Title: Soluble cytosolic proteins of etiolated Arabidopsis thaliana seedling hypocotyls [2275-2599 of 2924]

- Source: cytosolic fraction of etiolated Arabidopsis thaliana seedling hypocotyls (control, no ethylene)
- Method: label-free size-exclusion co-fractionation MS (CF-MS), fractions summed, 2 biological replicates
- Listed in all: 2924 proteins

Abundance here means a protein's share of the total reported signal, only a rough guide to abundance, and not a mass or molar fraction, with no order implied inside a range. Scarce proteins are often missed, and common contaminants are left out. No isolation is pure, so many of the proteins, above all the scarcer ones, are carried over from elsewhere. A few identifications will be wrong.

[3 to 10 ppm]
Protein ABCI7, chloroplastic (ABCI7) [Q9LQK7]: annotated in: plastid and chloroplast; Acyl carrier protein 5, chloroplastic (ACP5) [O04652]: annotated in: plastid and chloroplast; Acetolactate synthase small subunit 2, chloroplastic (AHASS2) [Q9FFF4]: annotated in: plastid and chloroplast; Histidine-containing phosphotransfer protein 3 (AHP3) [Q9SAZ5]: annotated in: cytoplasm and cytosol; Aspartyl protease family protein 1 (APF1) [Q8VYV9]: annotated in: cell membrane; UBA domain-containing protein (At1g04850) [AT1G04850]; Uncharacterized protein At1g05320 (At1g05320) [AT1G05320]; (thale cress) hypothetical protein (At1g14960) [AT1G14960]; GDSL esterase/lipase At1g28570 (At1g28570) [Q9FXJ1]: annotated in: secreted; Probable 3-hydroxyisobutyrate dehydrogenase-like 2, mitochondrial (At1g71170) [Q9C991]: annotated in: mitochondrion; CobW C-terminal domain-containing protein (At1g80480) [AT1G80480]; Polyketide cyclase/dehydrase and lipid transport superfamily protein (At2g25770) [AT2G25770]; AT2G30000.1; (thale cress) hypothetical protein (At2g35200) [AT2G35200]; Glucose-induced degradation-like protein (At2g37680) [AT2G37680]; Uncharacterized protein At2g39795, mitochondrial (At2g39795) [Q8W487]: annotated in: mitochondrion; Nucleic acid-binding, OB-fold-like protein (At2g40660) [AT2G40660]; Peptidase A1 domain-containing protein (At3g02740) [AT3G02740]; AT3G07090 protein (At3g07090) [AT3G07090]; (thale cress) hypothetical protein (At3g07640) [AT3G07640]; SIT4 phosphatase-associated family protein (At3g45190) [AT3G45190]; Dentin sialophosphoprotein-like protein (At3g54760) [AT3G54760]; Uncharacterized protein At3g61260 (At3g61260) [Q9M2D8]: annotated in: cell membrane; Transducin family protein (At4g03020) [AT4G03020]; Uncharacterized protein At4g13200, chloroplastic (At4g13200) [Q8LDV3]: annotated in: plastid and chloroplast; Alpha/beta-Hydrolases superfamily protein (At4g15955) [AT4G15955]; Dihydrolipoyllysine-residue succinyltransferase component of 2-oxoglutarate dehydrogenase complex 2, mitochondrial (At4g26910) [Q8H107]: annotated in: mitochondrion; Glucan endo-1,3-beta-glucosidase 12 (At4g29360) [Q8VYE5]: annotated in: secreted and cell wall.
Probable diphthine methyl ester synthase (At4g31790) [O81769]; Uncharacterized protein (At5g03660) [AT5G03660]; HXXXD-type acyl-transferase family protein (At5g07860) [AT5G07860]; AT5G17070.1; AT5G19820.1; Nuclear protein-like (At5g64270) [AT5G64270]; Beta-amylase 5 (BAM5) [P25853]: annotated in: cytoplasm; Cinnamoyl-CoA reductase 1 (CCR1) [Q9S9N9]; Cyclin-dependent kinase A-1 (CDKA-1) [P24100]: annotated in: cytoplasm and nucleus; COP1-interacting protein 7 (CIP7) [O80386]: annotated in: nucleus; Cyclin-dependent kinases regulatory subunit 2 (CKS2) [Q9SJJ5]; Protein CROWDED NUCLEI 4 (CRWN4/BCAT5) [Q9FLH0]: annotated in: nucleus and nucleoplasm; Beta-fructofuranosidase, insoluble isoenzyme CWINV6 (CWINV6) [Q8W4S6]: annotated in: secreted and extracellular space; Cytochrome c1 1, heme protein, mitochondrial (CYC1-1/CYC1-2) [Q9LK29]: annotated in: mitochondrion; Cysteine proteinase inhibitor 3 (CYS3) [Q41906]: annotated in: secreted; Elongator complex protein 2 (ELP2) [F4I1S7]: annotated in: cytoplasm and nucleus; Em-like protein GEA6 (EM6) [Q02973]; NADH dehydrogenase [ubiquinone] iron-sulfur protein 1, mitochondrial (EMB1467) [Q9FGI6]: annotated in: mitochondrion; Berberine bridge enzyme-like 22 (FAD-OXR) [Q9SUC6]: annotated in: secreted and cell wall; Ferredoxin-thioredoxin reductase subunit A1, chloroplastic (FTRA1) [Q9FHL4]: annotated in: plastid and chloroplast; Indole-3-acetic acid-amido synthetase GH3.6 (GH3.6) [Q9LSQ4]; Bifunctional monothiol glutaredoxin-S16, chloroplastic (GRXS16) [Q8H7F6]: annotated in: plastid and chloroplast; Leucine-rich repeat receptor protein kinase HPCA1 (HPCA1) [Q8GZ99]: annotated in: cell membrane; 4-hydroxyphenylpyruvate dioxygenase (HPD) [P93836]: annotated in: cytoplasm; Iron-sulfur cluster assembly protein 1 (ISU1) [O49627]: annotated in: mitochondrion and cytoplasm; Jacalin-related lectin 36 (JAL36) [Q9LIF8]; Cytokinin riboside 5'-monophosphate phosphoribohydrolase LOG8 (LOG8) [Q84MC2]: annotated in: cytoplasm and nucleus; Linoleate 9S-lipoxygenase 1 (LOX1) [Q06327]: annotated in: cytoplasm.
Multiprotein-bridging factor 1a (MBF1A/MBF1B) [Q9SJI8]: annotated in: nucleus and nucleolus; Methylcrotonoyl-CoA carboxylase subunit alpha, mitochondrial (MCCA) [Q42523]: annotated in: mitochondrion; Methionine gamma-lyase (MGL) [Q9SGU9]: annotated in: cytoplasm; Pectin acetylesterase 6 (PAE6) [Q84JS1]: annotated in: secreted and cell wall; Probable inactive purple acid phosphatase 1 (PAP1) [Q9LMX4]: annotated in: secreted; Fe(3+)-Zn(2+) purple acid phosphatase 12 (PAP12) [Q38924]: annotated in: secreted; Protein disulfide-isomerase 5-1 (PDIL5-1) [Q8GYD1]; Peroxidase 4 (PER4) [Q9LE15]: annotated in: secreted; Peroxidase 62 (PER62) [Q9FKA4]: annotated in: secreted; Ras-related protein RABF2b (RABF2B) [Q9SN68]: annotated in: early endosome membrane and endosome membrane; RAF-like serine/threonine-protein kinase 24 (RAF24) [O64768]: annotated in: cytoplasm; Glycine-rich RNA-binding protein 5, mitochondrial (RBG5) [Q9C909]: annotated in: mitochondrion; Rhomboid-like protein 15 (RBL15) [Q8LB17]: annotated in: membrane; Cysteine protease RD19A (RD19A) [P43296]: annotated in: lytic vacuole and nucleus; Trifunctional UDP-glucose 4,6-dehydratase/UDP-4-keto-6-deoxy-D-glucose 3,5-epimerase/UDP-4-keto-L-rhamnose-reductase RHM3 (RHM3) [Q9LH76]; Replication protein A 14 kDa subunit A (RPA3A) [Q9LXK1]: annotated in: nucleus; Large ribosomal subunit protein bL17c (RPL17) [Q9M385]: annotated in: plastid and chloroplast; Large ribosomal subunit protein uL18c (RPL18) [Q9SX68]: annotated in: plastid and chloroplast; Large ribosomal subunit protein eL19z (RPL19B) [Q9LUQ6]; Large ribosomal subunit protein uL29w (RPL35D) [Q9LZ41]; 26S proteasome non-ATPase regulatory subunit 7 homolog A (RPN8A/RPN8B) [O24412]; Small ribosomal subunit protein uS12cz/uS12cy (rps12-A) [P62126]: annotated in: plastid and chloroplast; Small ribosomal subunit protein uS19x (RPS15D) [Q9FY64]: annotated in: cytoplasm; Serine carboxypeptidase-like 1 (SCPL1/SCPL2) [Q8RWJ6]: annotated in: secreted; Serine carboxypeptidase-like 50 (SCPL50) [Q9M9Q6]: annotated in: secreted; Serine carboxypeptidase-like 8 (SCPL8) [Q8RUW5]: annotated in: vacuole; Stromal cell-derived factor 2-like protein (SDF2) [Q93ZE8]: annotated in: endoplasmic reticulum; Protein transport protein SEC23 E (SEC23E) [Q9LUG1]: annotated in: cytoplasmic vesicle and copii-coated vesicle membrane.
Cytosolic sulfotransferase 16 (SOT16) [Q9C9D0]: annotated in: cytoplasm; Protein SPIRAL1-like 3 (SP1L3) [Q9S7P8]; Eukaryotic initiation factor 4A-2 (TIF4A-2) [P41377]: annotated in: cytoplasm; Thylakoid lumenal 29 kDa protein, chloroplastic (TL29) [P82281]: annotated in: plastid and chloroplast; Thioredoxin H4 (TRX4) [Q39239]: annotated in: cytoplasm; Thioredoxin H5 (TRX5) [Q39241]: annotated in: cytoplasm; Tryptophan synthase alpha chain, chloroplastic (TSA1) [Q42529]: annotated in: plastid and chloroplast; Ubiquitin-activating enzyme E1 2 (UBA2) [P92974]; UDP-glucuronic acid decarboxylase 6 (UXS6) [Q9ZV36]: annotated in: cytoplasm; Protein WVD2-like 5 (WDL5) [Q94C48]: annotated in: cytoplasm and cytoskeleton; Cysteine protease XCP2 (XCP2) [Q9LM66]: annotated in: vacuole and cell membrane.

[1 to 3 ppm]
ADP,ATP carrier protein 1, mitochondrial (AAC1) [P31167]: annotated in: mitochondrion; Isovalerate--CoA ligase AAE2 (AAE2) [Q9SEY5]; Probable acyl-activating enzyme 6 (AAE6/AAE5) [Q9FFE9]; Adenylate kinase isoenzyme 6 homolog (AAK6) [Q9FJI1]: annotated in: cytoplasm and nucleus; Actin-11 (ACT11) [P53496]: annotated in: cytoplasm and cytoskeleton; Probable ADP-ribosylation factor GTPase-activating protein AGD6 (AGD6) [Q9M354]; Histidine-containing phosphotransfer protein 2 (AHP2) [Q9ZNV8]: annotated in: cytoplasm and cytosol; AIG2-like protein A (AIG2LA) [Q9FIX2]; AIG2-like protein C (AIG2LC) [A2RVS4]; Uncharacterized protein (At1g02816) [AT1G02816]; (thale cress) hypothetical protein (At1g03030) [AT1G03030]; Probable sugar phosphate/phosphate translocator At1g06470 (At1g06470) [Q8H184]: annotated in: membrane; Defective in cullin neddylation protein (At1g15860) [AT1G15860]; At1g17490/F1L3_4 (At1g17490) [AT1G17490]; AT1G19140.1; (thale cress) hypothetical protein (At1g21090) [AT1G21090]; 2-oxoisovalerate dehydrogenase subunit alpha 1, mitochondrial (At1g21400) [Q9LPL5]: annotated in: mitochondrion; (thale cress) hypothetical protein (At1g49740) [AT1G49740]; (thale cress) hypothetical protein (At1g52670) [AT1G52670]; Dihydrolipoyllysine-residue acetyltransferase component 3 of pyruvate dehydrogenase complex, mitochondrial (At1g54220) [Q5M729]: annotated in: mitochondrion; Disease resistance protein (TIR class) (At1g61100) [AT1G61100]; At1g65000 (At1g65000) [AT1G65000]; AR401 (At1g66680) [AT1G66680]; At1g73120 (At1g73120) [AT1G73120]; Uncharacterized protein At1g76060 (At1g76060) [AT1G76060]; Trafficking protein particle complex subunit 2 (At1g80500) [AT1G80500]; AT2G01190 protein (At2g01190) [AT2G01190].
CRM domain-containing protein (At2g21350) [AT2G21350]; Uncharacterized protein (At2g22795) [AT2G22795]; At2g26370 (At2g26370) [AT2G26370]; Hydroxyacylglutathione hydrolase 2, mitochondrial (At2g31350) [Q9SID3]: annotated in: mitochondrion; Tyrosine--tRNA ligase 1, cytoplasmic (At2g33840) [Q8S9J2]: annotated in: cytoplasm and cytosol; Putative chloroplast RNA binding protein (At2g35410) [AT2G35410]; Large ribosomal subunit protein mL102 (rPPR5) (At2g37230) [Q9ZUU3]: annotated in: mitochondrion; Protease inhibitor (At2g38870) [AT2G38870]; Probable receptor-like protein kinase At2g39360 (At2g39360) [O80623]: annotated in: cell membrane; Endochitinase At2g43590 (At2g43590) [O24658]; Putative RNA-binding protein (At3g07810) [AT3G07810]; Eukaryotic translation initiation factor 3 subunit like protein (At3g11400) [AT3G11400]; Peroxisomal 2,4-dienoyl-CoA reductase [(3E)-enoyl-CoA-producing] (At3g12800) [Q9LTV6]: annotated in: peroxisome; AT3g17020/K14A17_14 (At3g17020) [AT3G17020]; (thale cress) hypothetical protein (At3g18580) [AT3G18580]; Uncharacterized protein At3g19680 (At3g19680) [AT3G19680]; TRAF-like family protein (At3g20370) [AT3G20370]; Clavaminate synthase-like protein At3g21360 (At3g21360) [Q9LIG0]; Serine aminopeptidase S33 domain-containing protein (At3g23540) [AT3G23540]; At3g27200 (At3g27200) [AT3G27200]; BPL/LPL catalytic domain-containing protein (At3g29010) [AT3G29010]; Uncharacterized protein (At3g44713) [AT3G44713]; Uncharacterized protein At3g46280 (At3g46280) [AT3G46280]; Phosphoglycerate mutase-like protein 4 (At3g50520) [Q9SCS3]; Carbohydrate esterase, putative (DUF303) (At3g53010) [AT3G53010]; Adaptin ear-binding coat-associated protein 1 NECAP-1 (At3g58600) [AT3G58600]; Uncharacterized protein At3g62360 (At3g62360) [AT3G62360].
Thylakoid lumenal 19 kDa protein, chloroplastic (At3g63540) [P82658]: annotated in: plastid and chloroplast; Uncharacterized protein At4g03200 (At4g03200) [AT4G03200]; Uncharacterized protein AT4g05150 (At4g05150) [AT4G05150]; At4g05400 (At4g05400) [AT4G05400]; Oxidoreductase family protein (At4g17370) [AT4G17370]; AT4g21110/F7J7_50 (At4g21110) [AT4G21110]; Defensin-like protein 96 (At4g22230) [Q8L7G7]: annotated in: secreted; Protein kinase domain-containing protein (At4g24100) [AT4G24100]; (thale cress) hypothetical protein (At4g27450) [AT4G27450]; (thale cress) hypothetical protein (At4g27530) [AT4G27530]; Uncharacterized protein At4g28440 (At4g28440) [O49453]; AT4G30480.2; Coatomer subunit beta-2 (At4g31490/At4g31480) [Q9SV20]: annotated in: cytoplasm and Golgi; Aspartate--tRNA ligase, chloroplastic/mitochondrial (At4g33760) [F4JJT9]: annotated in: plastid and chloroplast; Probable NAD(P)H dehydrogenase (quinone) FQR1-like 2 (At4g36750) [O23207]: annotated in: cell membrane; Glycerol kinase (At4g38225) [AT4G38225]; Haloacid dehalogenase-like hydrolase domain-containing protein At4g39970 (At4g39970) [Q680K2]: annotated in: plastid and chloroplast; J domain-containing protein (At5g01390) [AT5G01390]; Tetratricopeptide repeat (TPR)-like superfamily protein (At5g02130) [AT5G02130]; Iron-sulfur assembly protein IscA-like 2, mitochondrial (At5g03905) [Q8LCY2]: annotated in: mitochondrion; Heparanase-like protein 1 (At5g07830) [Q9FF10]: annotated in: lysosome and secreted; 2-oxoisovalerate dehydrogenase subunit alpha 2, mitochondrial (At5g09300) [Q84JL2]: annotated in: mitochondrion; Paired amphipathic helix Sin3-like protein (At5g15030) [AT5G15030]; Thioredoxin F2, chloroplastic (At5g16400) [Q9XFH9]: annotated in: plastid and chloroplast; Rhodanese-like/PpiC domain-containing protein 12, chloroplastic (At5g19370) [Q93WI0]: annotated in: plastid and chloroplast; Neurofilament light protein (At5g25070) [AT5G25070]; AT5G26260.1.
At5g41870 (At5g41870) [AT5G41870]; AT5G42090.1; GDSL esterase/lipase At5g45950 (At5g45950) [Q9FJ41]: annotated in: secreted; FAD-dependent oxidoreductase domain-containing protein 1 (At5g48440) [AT5G48440]; At5g52190 (At5g52190) [AT5G52190]; (thale cress) hypothetical protein (At5g52960) [AT5G52960]; Uncharacterized protein (At5g55135) [AT5G55135]; VOC domain-containing protein (At5g57040) [AT5G57040]; Phosphoesterase (At5g58200) [AT5G58200]; Threonylcarbamoyl-AMP synthase (At5g60590) [AT5G60590]; Beta-glucosidase 21 (BGLU21) [Q9C525]: annotated in: endoplasmic reticulum; Signal recognition particle 43 kDa protein, chloroplastic (CAO) [O22265]: annotated in: plastid and chloroplast; Cyclase-associated protein 1 (CAP1) [O65902]; Cellulose synthase A catalytic subunit 3 [UDP-forming] (CESA3) [Q941L0]: annotated in: cell membrane and Golgi; 3-hydroxyisobutyryl-CoA hydrolase 1 (CHY1) [Q9LKJ1]: annotated in: peroxisome; Calcium-binding protein CML24 (CML24) [P25070]; Molybdopterin biosynthesis protein CNX1 (CNX1) [Q39054]; Calcium-dependent protein kinase 3 (CPK3) [Q42479]: annotated in: cytoplasm and nucleus; Chaperonin 60 subunit alpha 2, chloroplastic (CPN60A2) [Q56XV8]: annotated in: plastid and chloroplast; Chaperonin 60 subunit beta 4, chloroplastic (CPN60B4) [Q9C667]: annotated in: plastid and chloroplast; Chloroplast stem-loop binding protein of 41 kDa b, chloroplastic (CSP41B) [Q9SA52]: annotated in: plastid and chloroplast; Amine oxidase [copper-containing] gamma 2 (CuAOgamma2) [Q9M2B9]: annotated in: secreted and extracellular space; Peptidyl-prolyl cis-trans isomerase CYP18-1 (CYP18-1) [Q9LPC7]: annotated in: cytoplasm; Cytochrome b5 isoform B (CYTB5-B) [O48845]: annotated in: endoplasmic reticulum; Dihydrofolate synthetase (DHFS) [F4JYE9]: annotated in: mitochondrion; Dynamin-2B (DRP2B) [Q9LQ55]: annotated in: cytoplasm and cytoskeleton; Ubiquitin domain-containing protein DSK2a (DSK2A) [Q9SII9]: annotated in: nucleus and cytoplasm.
YTH domain-containing protein ECT2 (ECT2) [Q9LJE5]: annotated in: cytoplasm and nucleus; Elongation factor Ts, mitochondrial (EFTS) [Q5XF75]: annotated in: mitochondrion; Eukaryotic translation initiation factor 2 subunit beta (EIF2B) [Q41969]: annotated in: cytoplasm and cytosol; Eukaryotic translation initiation factor 4B3 (EIF4B3) [Q9SZP8]: annotated in: nucleus; Phenylacetaldehyde synthase (ELI5) [Q8RY79]; Leucine--tRNA ligase, chloroplastic/mitochondrial (EMB2369) [Q9XEA0]: annotated in: plastid and chloroplast; ER membrane protein complex subunit 8/9 homolog (EMB2731) [Q9FG71]; Dihydroneopterin aldolase 1 (FOLB1) [Q9SF23]; Geranylgeranyl transferase type-1 subunit beta (GGB) [O80642]; Indole-3-acetic acid-amido synthetase GH3.5 (GH3.5) [O81829]; Alpha-mannosidase 2 (GMII) [Q9LFR0]: annotated in: Golgi; Glutathione S-transferase L2, chloroplastic (GSTL2) [Q9M2W2]: annotated in: plastid and chloroplast; Iron-sulfur cluster co-chaperone protein HscB homolog (HSCB) [Q8L7K4]: annotated in: mitochondrion and cytoplasm; Metal-independent phosphoserine phosphatase (IPSP) [F4KI56]; 2-C-methyl-D-erythritol 4-phosphate cytidylyltransferase, chloroplastic (ISPD) [P69834]: annotated in: plastid and chloroplast; Inositol 1,3,4-trisphosphate 5/6-kinase 4 (ITPK4) [O80568]; 3-oxoacyl-[acyl-carrier-protein] synthase, mitochondrial (KAS) [Q8L3X9]: annotated in: mitochondrion; Probable desiccation-related protein LEA14 (LEA14) [O03983]; Probable leucine-rich repeat receptor-like serine/threonine-protein kinase At3g14840 (LRR-RLK) [C0LGN2]: annotated in: cell membrane; Phosphoglucan phosphatase LSF2, chloroplastic (LSF2) [Q9SRK5]: annotated in: plastid and chloroplast; Sm-like protein LSM1B (LSM1B) [Q8LFL8]: annotated in: cytoplasm and p-body; Sm-like protein LSM8 (LSM8) [Q8VYI0]: annotated in: nucleus; WD repeat-containing protein LWD1 (LWD1) [Q9LPV9]: annotated in: nucleus; N6-mAMP deaminase (MAPDA) [Q8LPL7]: annotated in: cytoplasm and cytosol; Methylcrotonoyl-CoA carboxylase beta chain, mitochondrial (MCCB) [Q9LDD8]: annotated in: mitochondrion; Monolignol oxidoreductase AtBBE-like 15 (MEE23) [O64743]: annotated in: secreted and cell wall; pFDCC methylesterase MES16 (MES16) [O23512]: annotated in: cytoplasm.
Methylesterase 8 (MES8) [O80475]; Mini zinc finger protein 3 (MIF3) [Q2Q493]: annotated in: cytoplasm; Mannosyl-oligosaccharide 1,2-alpha-mannosidase MNS2 (MNS2) [Q8H116]: annotated in: Golgi; Mechanosensitive ion channel protein 9 (MSL9) [Q84M97]: annotated in: cell membrane; NADH dehydrogenase [ubiquinone] iron-sulfur protein 2 (NAD7) [P93306]: annotated in: mitochondrion; Cytosolic Fe-S cluster assembly factor NBP35 (NBP35) [Q8H1Q2]: annotated in: cytoplasm; Small ribosomal subunit protein uS11m (NFD3) [Q8VZT8]: annotated in: mitochondrion; Nitrate reductase [NADH] 2 (NIA2) [P11035]; Nicotinamidase 2 (NIC2) [Q9FMX7]; DNA-directed RNA polymerases II, IV and V subunit 12 (NRPB12) [Q9FLM8]: annotated in: nucleus; DNA-directed RNA polymerases II and IV subunit 5A (NRPB5A) [O81098]: annotated in: nucleus; Vesicle-fusing ATPase (NSF) [Q9M0Y8]: annotated in: cytoplasm; Osmotin-like protein OSM34 (OSM34) [P50700]; Glutamate--tRNA ligase, chloroplastic/mitochondrial (OVA3) [Q9FEA2]: annotated in: plastid and chloroplast; Prolyl 4-hydroxylase 2 (P4H2) [F4JAU3]: annotated in: endoplasmic reticulum and Golgi; Protein PALE CRESS, chloroplastic (PAC) [Q39089]: annotated in: plastid and chloroplast; Probable inactive purple acid phosphatase 9 (PAP9) [Q9ZQ81]: annotated in: secreted; Patellin-5 (PATL5) [Q9M0R2]: annotated in: membrane and cytoplasm; Pyruvate decarboxylase 1 (PDC1) [O82647]; Protein disulfide isomerase-like 1-6 (PDIL1-6/PDIL1-5) [Q66GQ3]: annotated in: endoplasmic reticulum; Probable pyridoxal 5'-phosphate synthase subunit PDX2 (PDX2) [Q8LAD0]: annotated in: cytoplasm; Peroxidase 15 (PER15/PER14) [Q9SI16]: annotated in: secreted; Peroxidase 49 (PER49) [O23237]: annotated in: secreted; Protein PMR5 (PMR5) [Q9LUZ6]: annotated in: membrane; Serine/threonine-protein phosphatase PP2A-5 catalytic subunit (PP2A5) [O04951]: annotated in: cytoplasm and cytosol; PsbP domain-containing protein 3, chloroplastic (PPD3) [Q9S720]: annotated in: plastid and chloroplast; PsbP domain-containing protein 4, chloroplastic (PPD4) [O49292]: annotated in: plastid and chloroplast.
Probable protein arginine N-methyltransferase 3 (PRMT3) [Q0WVD6]: annotated in: cytoplasm and cytosol; Peroxiredoxin Q, chloroplastic (PRXQ) [Q9LU86]: annotated in: plastid and chloroplast; Photosystem I reaction center subunit IV A, chloroplastic (PSAE1) [Q9S831]: annotated in: plastid and chloroplast; Photosystem II repair protein PSB27-H1, chloroplastic (PSB27-1) [Q9LR64]: annotated in: plastid and chloroplast; Large ribosomal subunit protein cL38 (PSRP6) [Q9FKP0]: annotated in: plastid and chloroplast; Plant UBX domain-containing protein 1 (PUX1) [Q9LK22]: annotated in: cytoplasm; Ras-related protein RABA1b (RABA1B/RABA1F/RABA1G) [Q39222]: annotated in: cell membrane; Ras-related protein RABA5c (RABA5C) [P28187]: annotated in: Golgi and cell membrane; Ras-related protein RABD2a (RABD2A) [P28188]: annotated in: Golgi; Ras-related protein RABD2c (RABD2C) [Q9SEH3]: annotated in: cell membrane and Golgi; Ras-related protein RABE1d (RABE1D) [Q9LZD4]: annotated in: Golgi and cell membrane; Ras-related protein RABF2a (RABF2A) [P31582]: annotated in: endosome membrane and prevacuolar compartment membrane; Ras-related protein RABG3a (RABG3A) [Q948K8]: annotated in: cell membrane; Protein RAE1 (RAE1) [Q38942]: annotated in: nucleus and nuclear pore complex; Cysteine and histidine-rich domain-containing protein RAR1 (RAR1) [Q9SE33]; RING-box protein 1a (RBX1A) [Q940X7]: annotated in: cytoplasm and nucleus; RGG repeats nuclear RNA binding protein C (RGGC) [Q9LVT8]: annotated in: nucleus and cytoplasm; DEAD-box ATP-dependent RNA helicase 38 (RH38) [Q93ZG7]: annotated in: cytoplasm and nucleus; Ribonuclease 3 (RNS3) [P42815]; Large ribosomal subunit protein uL13c (RPL13) [Q9SYL9]: annotated in: plastid and chloroplast; Large ribosomal subunit protein bL20c (rpl20) [P56794]: annotated in: plastid and chloroplast; Large ribosomal subunit protein uL24c (RPL24) [P92959]: annotated in: plastid and chloroplast; Large ribosomal subunit protein eL30y (RPL30B) [Q8VZ19]; Large ribosomal subunit protein bL31c (RPL31) [Q9FWS4]: annotated in: plastid and chloroplast; Large ribosomal subunit protein eL34z (RPL34A) [Q42351]; Large ribosomal subunit protein bL35c (RPL35) [Q8VZ55]: annotated in: plastid and chloroplast; Large ribosomal subunit protein uL3m (RPL3B) [Q9LRN8]: annotated in: mitochondrion.
Large ribosomal subunit protein uL5c (RPL5) [O04603]: annotated in: plastid and chloroplast; Large ribosomal subunit protein uL18y (RPL5B) [P49227]: annotated in: cytoplasm and nucleus; Large ribosomal subunit protein bL9c (RPL9) [P25864]: annotated in: plastid and chloroplast; Large ribosomal subunit protein uL6x (RPL9D) [Q9SZX9]; 26S proteasome non-ATPase regulatory subunit 13 homolog A (RPN9A) [Q8RWF0]; 26S proteasome non-ATPase regulatory subunit 13 homolog B (RPN9B) [Q8GYA6]; Small ribosomal subunit protein uS14c (rps14) [P56804]: annotated in: plastid and chloroplast; Small ribosomal subunit protein uS11x (RPS14C) [P42036]: annotated in: cytoplasm; Small ribosomal subunit protein uS15c (rps15) [P56805]: annotated in: plastid and chloroplast; Ubiquitin-ribosomal protein eS31y fusion protein (RPS27AB/RPS27AA) [P59232]: annotated in: cytoplasm and nucleus; SUMO-activating enzyme subunit 1A (SAE1A) [Q8VY78]: annotated in: nucleus; Probable 3'(2'),5'-bisphosphate nucleotidase 3 (SAL3) [Q8GY63]; Short-chain dehydrogenase reductase 3a (SDR3a) [O80713]; Probable inactive shikimate kinase like 1, chloroplastic (SKL1) [Q9LW20]: annotated in: plastid and chloroplast; SNAP25 homologous protein SNAP33 (SNAP33) [Q9S7P9]: annotated in: membrane; Cytosolic sulfotransferase 12 (SOT12) [P52839]: annotated in: cytoplasm; Protein STRUBBELIG-RECEPTOR FAMILY 6 (SRF6) [Q9C8M9]: annotated in: membrane; Chromatin structure-remodeling complex protein SYD (SYD) [F4IHS2]: annotated in: cytoplasm and nucleus; Protein THYLAKOID FORMATION 1, chloroplastic (THF1) [Q9SKT0]: annotated in: plastid and chloroplast; Thiamine thiazole synthase, chloroplastic (THI1) [Q38814]: annotated in: plastid and chloroplast; THO complex subunit 6 (THO6) [Q8L4M1]: annotated in: nucleus; Eukaryotic translation initiation factor 3 subunit B (TIF3B1) [Q9C5Z1]: annotated in: cytoplasm; Transmembrane 9 superfamily member 1 (TMN1) [Q940G0]: annotated in: endosome membrane and Golgi; Multifunctional methyltransferase subunit TRM112 homolog A (TRM112A) [Q8LFJ5]; Tryptophan synthase beta chain 2, chloroplastic (TSB2) [P25269]: annotated in: plastid and chloroplast; Tubulin beta-8 chain (TUBB8) [P29516]: annotated in: cytoplasm and cytoskeleton; Ubiquitin-conjugating enzyme E2 35 (UBC35) [Q94A97].
Ubiquitin-conjugating enzyme E2 5 (UBC5/UBC4) [P42749]; UDP-glycosyltransferase 71B1 (UGT71B1) [Q9LSY9]; UDP-glycosyltransferase 73B4 (UGT73B4) [Q7Y232]; UDP-glycosyltransferase 79B9 (UGT79B9) [Q9FN28]; Urease accessory protein G (UREG) [O64700]; V-type proton ATPase subunit B1 (VHA-B1) [P11574]: annotated in: vacuole; Vacuolar protein sorting-associated protein 28 homolog 1 (VPS28-1) [O65421]: annotated in: endosome; Vacuolar-sorting receptor 3 (VSR3) [O80977]: annotated in: membrane and Golgi; Vesicle transport v-SNARE 12 (VTI12) [Q9SEL5]: annotated in: Golgi and prevacuolar compartment membrane; Thioredoxin-like 3-2, chloroplastic (WCRKC2) [Q8VZT6]: annotated in: plastid and chloroplast; Protein WVD2-like 3 (WDL3) [Q84WL6]: annotated in: cytoplasm and cytoskeleton; Protein WEAK CHLOROPLAST MOVEMENT UNDER BLUE LIGHT 1 (WEB1) [O48724]: annotated in: cytoplasm; Single-stranded DNA-binding protein WHY1, chloroplastic (WHY1) [Q9M9S3]: annotated in: plastid and chloroplast; Dehydrin Xero 1 (XERO1) [P25863].